# TKT – Transketolase in Homo sapiens (entries 1 to 260 of 1563)

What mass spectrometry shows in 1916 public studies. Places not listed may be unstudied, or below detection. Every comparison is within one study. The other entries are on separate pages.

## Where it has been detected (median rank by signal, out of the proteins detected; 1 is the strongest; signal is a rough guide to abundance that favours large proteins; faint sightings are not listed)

• LM3 cells: #10 of 5300 (1 study)
• UPMD2 cells: #9 of 3200 (1 study)
• H4 neuroglioma cells: #10 of 3500 (1 study)
• differentiated neurons: #10 of 3200 (1 study)
• patient-derived tumoroids: #15 of 6600 (1 study)
• SNU-423 cells: #15 of 6600 (1 study)
• cervical squamous cell carcinoma cells: #16 of 6300 (1 study)
• NT2-D1 cells: #15 of 4800 (1 study)
• anterior lens capsule: #16 of 5500 (1 study)
• H1792 cells: #13 of 2900 (1 study)
• iPSC-derived retinal pigment epithelium: #22 of 7600 (1 study)
• U251 cells: #19 of 5400 (3 studies, 16 to 42)
• glioma stem cells: #22 of 7000 (3 studies, 9 to 36)
• monocytes (Homo sapiens with Zika virus): #14 of 2800 (1 study)
• neuroepithelial stem cells: #15 of 3200 (1 study)
• LS180 cells: #28 of 11000 (1 study)
• pericytes: #23 of 6500 (1 study)
• HCCLM3 cells: #22 of 5800 (1 study)
• A549 cells (Homo sapiens with Human adenovirus C serotype 5): #22 of 5600 (1 study)
• A549 cells (Homo sapiens with Influenza A virus): #26 of 7100 (4 studies, 18 to 28)
• VL-17A cells: #24 of 6100 (1 study)
• SKM-1 cells: #24 of 6000 (1 study)
• CD34+ hematopoietic stem/progenitor cells: #26 of 7000 (1 study)
• monocytes: #18 of 2900 (4 studies, 16 to 34)
• GAMG cells: #28 of 7000 (2 studies, 23 to 32)
• induced pluripotent stem cells: #28 of 7000 (20 studies, middle half 24 to 57)
• vertebra: #25 of 5700 (1 study)
• A549 cells: #26 of 6200 (33 studies, middle half 15 to 36)
• EOL-1 cells: #26 of 5900 (1 study)
• SCaBER cells: #25 of 5400 (1 study)
• A549-hACE2 cells: #28 of 6700 (1 study)
• K029A cells: #28 of 6600 (1 study)
• OV81.2 cells: #30 of 7200 (1 study)
• OCI cells: #19 of 2900 (1 study)
• OCI-AML5 cells: #29 of 5900 (1 study)
• A549-hACE2 cells (Homo sapiens with Severe acute respiratory syndrome coronavirus 2): #31 of 6700 (1 study)
• N/TERT keratinocytes: #26 of 4700 (1 study)
• A549 cells (Homo sapiens with Influenza B virus): #28 of 5300 (1 study)
• Huh1 cells: #30 of 5900 (2 studies, 22 to 37)
• 92-1 cells: #21 of 2900 (1 study)
• A431/CCKBR cells: #23 of 3500 (1 study)
• differentiated neural progenitor cells: #30 of 5900 (1 study)
• OECM-1 cells: #32 of 6700 (1 study)
• epithelial cells: #21 of 2900 (1 study)
• NCI-H660 cells: #39 of 9500 (1 study)
• SCC13 cells: #27 of 4400 (1 study)
• A549-ACE2 cells (Homo sapiens with Severe acute respiratory syndrome-related coronavirus): #31 of 5700 (1 study)
• A549 cells (Homo sapiens with Simian adenovirus Y25 with Severe acute respiratory syndrome coronavirus 2): #33 of 6400 (1 study)
• NB4 cells: #29 of 4900 (2 studies, 13 to 45)
• SK-MEL-2 cells: #38 of 8000 (1 study)
• A549 cells (Homo sapiens with Severe acute respiratory syndrome coronavirus 2): #27 of 4100 (4 studies, 22 to 32)
• LGG275 astrocytoma cells: #31 of 5300 (1 study)
• pelvis: #32 of 5400 (1 study)
• OMM2.3 cells: #25 of 3300 (1 study)
• intermediate monocytes: #28 of 4100 (1 study)
• A549-ACE2 cells (Homo sapiens with Severe acute respiratory syndrome coronavirus 2): #33 of 5700 (3 studies, 31 to 52)
• 2102Ep cells: #25 of 3200 (1 study)
• H1944 cells: #23 of 2700 (1 study)
• PL-21 cells: #35 of 5700 (1 study)
• NCI-H838 cells: #26 of 3100 (1 study)
• UPMM3 cells: #27 of 3200 (1 study)
• WM239A cells: #41 of 7200 (1 study)
• retinal pigment epithelium: #41 of 7100 (1 study)
• NCI-H292 cells: #22 of 2000 (1 study)
• UPMM2 cells: #27 of 3000 (1 study)
• monocyte-derived mature dendritic cells (Homo sapiens with Human alphaherpesvirus 1): #31 of 3900 (1 study)
• SUM159PT cells: #37 of 5600 (6 studies, 16 to 320)
• SIG-M5 cells: #38 of 5800 (1 study)
• PSN1 cells: #47 of 8900 (1 study)
• embryonic stem cells: #42 of 7100 (6 studies, 26 to 96)
• MD55A3 cells: #44 of 7700 (1 study)
• iPSC-derived myoblasts: #38 of 5700 (1 study)
• mature monocyte-derived dendritic cells: #31 of 3800 (1 study)
• mature monocyte-derived dendritic cells (Homo sapiens with human herpesvirus 1): #31 of 3800 (1 study)
• BT-20 cells: #40 of 6000 (2 studies, 20 to 59)
• NCI-H2030 cells: #41 of 6500 (2 studies, 37 to 45)
• B-ALL cells: #22 of 1800 (1 study)
• enteroids: #41 of 6300 (1 study)
• blood neutrophils: #30 of 3500 (10 studies, middle half 24 to 56)
• LN-229 cells: #23 of 2000 (2 studies, 20 to 26)
• intrahepatic cholangiocarcinoma cell lines: #27 of 2700 (1 study)
• SiHa cells (Homo sapiens with Human papillomavirus type 16): #33 of 3900 (1 study)
• intestinal epithelial cell monolayers: #39 of 5500 (1 study)
• spleen: #30 of 3200 (1 study)
• patient-derived glioblastoma cells: #34 of 4100 (1 study)
• SK-MEL-28 cells: #44 of 7000 (2 studies, 32 to 57)
• nasal epithelium ALI culture: #35 of 4300 (1 study)
• 1321N1 cells: #56 of 11000 (1 study)
• pelvis bone marrow: #40 of 5500 (1 study)
• SK-MEL-239 cells: #37 of 4700 (1 study)
• LS1034 cells: #48 of 7900 (1 study)
• fibroblasts (Homo sapiens with human cytomegalovirus): #44 of 6600 (1 study)
• vertebra bone marrow: #40 of 5400 (1 study)
• mesangial cells: #45 of 6800 (1 study)
• naive T cells: #40 of 5400 (1 study)
• OE19 cells: #31 of 3200 (1 study)
• Mono-Mac-6 cells: #43 of 6000 (1 study)
• A549-ACE2 cells: #42 of 5700 (3 studies, 33 to 51)
• neutrophils: #30 of 2900 (5 studies, 9 to 180)
• monocyte-derived mature dendritic cells: #35 of 3900 (1 study)
• WM-266-4 cells: #28 of 2500 (1 study)
• ME-1 cells: #43 of 5800 (1 study)
• A375 cells: #42 of 5600 (16 studies, middle half 28 to 58)
• pericytes (Homo sapiens with Human immunodeficiency virus 1 with Severe acute respiratory syndrome coronavirus 2): #46 of 6500 (1 study)
• MKN cells: #27 of 2200 (1 study)
• tumor pericytes: #43 of 5600 (1 study)
• umbilical cord blood: #27 of 2200 (1 study)
• monocyte-derived mature dendritic cells (Homo sapiens with Human alphaherpesvirus 2): #36 of 3900 (1 study)
• SKOV3-IP1 cells: #46 of 6300 (1 study)
• KG-1 cells: #45 of 6000 (1 study)
• low-grade serous ovarian carcinoma cell lines: #43 of 5500 (1 study)
• pericytes (Homo sapiens with Severe acute respiratory syndrome coronavirus 2): #47 of 6500 (1 study)
• MDA-MB-468 cells: #44 of 5600 (5 studies, 33 to 69)
• mature monocyte-derived dendritic cells (Homo sapiens with human herpesvirus 2): #37 of 3800 (1 study)
• nasal epithelium ALI culture (Homo sapiens with Severe acute respiratory syndrome coronavirus 2): #40 of 4300 (1 study)
• GP2d cells: #48 of 6200 (1 study)
• IGROV1 cells: #44 of 5200 (1 study)
• Caki-2 cells: #28 of 2100 (2 studies, 18 to 38)
• PLB-985 cells: #48 of 5900 (1 study)
• HCC1937 cells: #40 of 4100 (1 study)
• NALM-6 cells: #57 of 8100 (1 study)
• OKF6/TERT1 cells: #41 of 4100 (1 study)
• HepaRG cells: #30 of 2200 (3 studies, 10 to 39)
• HFFF2 cells (Homo sapiens with Human betaherpesvirus 5): #53 of 6800 (1 study)
• A-498 cells: #47 of 5300 (2 studies, 42 to 52)
• iPSC-derived astrocytes (Homo sapiens with JC polyomavirus): #56 of 7600 (1 study)
• SK-HEP-1 cells: #39 of 3600 (1 study)
• SET-2 cells: #50 of 5900 (1 study)
• ovarian clear cell carcinoma cells: #51 of 6100 (1 study)
• peripheral blood leukemia cells: #49 of 5600 (3 studies, 32 to 82)
• iPS cells: #38 of 3400 (5 studies, 30 to 110)
• HBEC3-KT cells: #45 of 4600 (1 study)
• ACH-3P cells: #34 of 2600 (1 study)
• CHLA-266 cells: #35 of 2700 (1 study)
• BJ-5ta cells: #54 of 6400 (1 study)
• Hs 766T cells: #33 of 2400 (2 studies, 32 to 34)
• RMG-1 cells: #34 of 2500 (1 study)
• SW1463 cells: #63 of 8600 (1 study)
• ML-2 cells: #52 of 5800 (1 study)
• peripheral blood leukocytes: #44 of 4100 (1 study)
• internal thoracic artery endothelial cells: #38 of 3000 (1 study)
• KM12C cells: #57 of 6800 (1 study)
• HEL92.1.7 cells: #53 of 5800 (1 study)
• RPE1 cells: #38 of 3000 (6 studies, 13 to 77)
• trophectoderm-like cells: #65 of 8600 (1 study)
• THP-1 macrophages (Homo sapiens with Vaccinia virus): #60 of 7200 (1 study)
• VCaP cells: #56 of 6300 (2 studies, 52 to 60)
• OMM2.5 cells: #41 of 3400 (1 study)
• MNT-1 cells: #54 of 5800 (2 studies, 31 to 77)
• H9 embryonic stem cells: #48 of 4600 (1 study)
• urothelial tumoroids: #44 of 3800 (1 study)
• liver sinusoidal endothelial cells: #59 of 6800 (1 study)
• UMRC-2 cells: #35 of 2400 (1 study)
• HLE-B3 cells: #49 of 4600 (1 study)
• OPM-2 cells: #65 of 8100 (1 study)
• thymus: #40 of 3100 (1 study)
• KG-1a cells: #56 of 6000 (1 study)
• MM6 cells: #56 of 5900 (1 study)
• circulating osteoprogenitor cells: #39 of 2900 (1 study)
• podocytes: #38 of 2700 (2 studies, 27 to 49)
• HCC38 cells: #23 of 960 (1 study)
• NCI-H1975 cells: #55 of 5500 (2 studies, 28 to 82)
• U-937 cells: #52 of 4900 (7 studies, 25 to 99)
• Kasumi-1 cells: #50 of 4500 (3 studies, 50 to 51)
• alveolar type 2 epithelial cells: #38 of 2600 (1 study)
• air-liquid interface bronchial epithelial cultures (Homo sapiens with Rhinovirus C): #33 of 1900 (1 study)
• low-grade serous ovarian cancer cells: #44 of 3400 (1 study)
• KM12SM cells: #62 of 6700 (1 study)
• P12-ICHIKAWA cells: #44 of 3300 (1 study)
• HaCaT cells (Homo sapiens with Human alphaherpesvirus 1): #58 of 5800 (1 study)
• DKFZ-BT66 cells: #58 of 5700 (1 study)
• peripheral blood AML blasts: #57 of 5500 (1 study)
• JeKo-1 cells: #57 of 5500 (1 study)
• cultured cancer cells: #70 of 8300 (1 study)
• induced neurons: #59 of 5900 (5 studies, 44 to 460)
• CD3+ T cells: #43 of 3100 (1 study)
• HFF-1 cells (Homo sapiens with Human betaherpesvirus 5): #55 of 5100 (1 study)
• endometrium: #49 of 4000 (1 study)
• SNU-475 cells: #25 of 1000 (1 study)
• pancreatic β-like cell spheroids: #38 of 2400 (1 study)
• skull: #51 of 4200 (2 studies, 32 to 70)
• AML cells: #61 of 6000 (3 studies, 44 to 140)
• cortical plate: #40 of 2600 (1 study)
• BT-549 cells: #60 of 5900 (4 studies, 39 to 78)
• ARPE-19 cells: #64 of 6600 (2 studies, 54 to 74)
• HT-1080 cells: #56 of 5000 (5 studies, 33 to 110)
• ChiPS4 cells: #49 of 3900 (1 study)
• AML blasts: #60 of 5800 (2 studies, 31 to 89)
• astrocytes (Homo sapiens with Human immunodeficiency virus 1 with Severe acute respiratory syndrome coronavirus 2): #59 of 5600 (1 study)
• cancer cell lines: #66 of 6900 (2 studies, 53 to 79)
• HepAD38 cells: #53 of 4400 (1 study)
• DU145 cells: #64 of 6200 (2 studies, 61 to 66)
• KM12L4a cells: #61 of 5600 (1 study)
• NCI-H1568 cells: #69 of 7200 (1 study)
• SK-BR-3 cells: #61 of 5600 (3 studies, 19 to 290)
• MDA-MB-415 cells: #52 of 4000 (1 study)
• HL-60 cells: #56 of 4600 (6 studies, 29 to 180)
• HCC827 cells: #56 of 4500 (2 studies, 46 to 65)
• CD34+ bone marrow cells: #53 of 4100 (1 study)
• KARPAS-45 cells: #48 of 3400 (1 study)
• KMS-34 cells: #57 of 4700 (1 study)
• microglia: #71 of 7200 (1 study)
• urothelial tumor cells: #51 of 3700 (1 study)
• tumor: #66 of 6200 (1 study)
• OCI-AML2 cells: #61 of 5200 (2 studies, 43 to 79)
• lung tumor: #58 of 4700 (5 studies, 46 to 180)
• astrocytes (Homo sapiens with Severe acute respiratory syndrome coronavirus 2): #63 of 5600 (1 study)
• MEL202 R625G-DEG cells: #75 of 7900 (1 study)
• peripheral blood mononuclear cells: #65 of 5900 (5 studies, 31 to 120)
• monocyte-derived dendritic cells: #39 of 2100 (1 study)
• pancreatic neuroendocrine neoplasm: #71 of 7000 (1 study)
• Caco-2 cells (Homo sapiens with Severe acute respiratory syndrome coronavirus 2): #60 of 5100 (4 studies, 56 to 73)
• ReN-derived astrocytes: #41 of 2300 (1 study)
• hTERT-BJ-5ta fibroblasts: #41 of 2300 (1 study)
• Caki-1 cells: #40 of 2200 (3 studies, 33 to 140)
• ALL-SIL cells: #49 of 3300 (1 study)
• bronchial epithelial cells: #52 of 3600 (2 studies, 40 to 64)
• skull bone marrow: #57 of 4300 (1 study)
• RS4;11 cells: #66 of 5800 (1 study)
• exocrine pancreas parenchyma: #43 of 2500 (1 study)
• choroid plexus organoids: #69 of 6300 (1 study)
• brown adipocytes: #48 of 3100 (1 study)
• Calu-3 cells (Homo sapiens with Severe acute respiratory syndrome coronavirus 2): #75 of 7400 (4 studies, 51 to 89)
• GSC456 glioblastoma stem cells: #73 of 7000 (1 study)
• CD4+CCR6+ T cells: #62 of 5000 (1 study)
• organotypic epidermis: #72 of 6700 (1 study)
• melanoma tumor: #46 of 2700 (1 study)
• C3A cells: #52 of 3400 (1 study)
• MCF7 cells: #57 of 4100 (38 studies, middle half 42 to 89)
• A375R cells: #67 of 5600 (1 study)
• low-density neutrophils: #51 of 3200 (1 study)
• coronary artery endothelial cells: #56 of 3900 (4 studies, 32 to 100)
• conventional CD4+ T cells: #49 of 3000 (1 study)
• bone marrow leukemic blasts: #42 of 2200 (1 study)
• brain microvascular endothelial cells: #63 of 4900 (5 studies, 55 to 120)
• midbrain organoids: #60 of 4400 (2 studies, 55 to 65)
• SUIT-2 cells: #44 of 2300 (2 studies, 38 to 49)
• LP-1 cells: #82 of 8100 (1 study)
• RPTEC/TERT1 cells: #52 of 3300 (2 studies, 48 to 57)
• bronchial epithelial cells (Homo sapiens with Severe acute respiratory syndrome coronavirus 2): #67 of 5400 (1 study)
• HFFF2 cells: #75 of 6700 (1 study)
• HCT116 cells: #66 of 5100 (34 studies, middle half 50 to 93)
• EGI-1 cells: #70 of 5800 (1 study)
• MDA-MB-231-LM2 cells: #69 of 5600 (1 study)
• bronchial epithelial cells (Homo sapiens with Severe acute respiratory syndrome-related coronavirus): #68 of 5400 (1 study)
• MUTZ-3 cells: #60 of 4200 (1 study)
• MCF7 and T47D cells: #80 of 7400 (1 study)
• trophoblast stem cells: #68 of 5200 (2 studies, 25 to 110)
• 786-O cells: #31 of 1100 (4 studies, 9 to 66)
• iPSC-derived neurons: #78 of 6800 (6 studies, 42 to 130)
• melanoma: #81 of 7300 (3 studies, 28 to 230)
• pancreatic duct-like organoids: #68 of 5200 (2 studies, 51 to 85)
• naive B cells: #54 of 3300 (2 studies, 44 to 65)
• H4 cells: #68 of 5100 (1 study)
• colon organoids: #55 of 3300 (3 studies, 29 to 65)
• HFE cells: #39 of 1700 (1 study)
• kidney tubular epithelial cells: #92 of 9200 (1 study)
• HFFF-TERT fibroblasts (Homo sapiens with human cytomegalovirus): #73 of 5800 (1 study)
• pancreatic cancer cell lines: #57 of 3500 (1 study)
• ovarian tumor: #83 of 7300 (3 studies, 69 to 100)